## CENPC (Centromere protein C) in Sus scrofa

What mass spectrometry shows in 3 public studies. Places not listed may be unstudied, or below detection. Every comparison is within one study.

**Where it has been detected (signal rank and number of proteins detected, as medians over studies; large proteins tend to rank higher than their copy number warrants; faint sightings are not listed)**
pancreatic ductal organoids: rank 2400 of 8300 (1 study)
pancreas: rank 2500 of 6900 (1 study)
granulosa cells: rank 2300 of 4300 (1 study)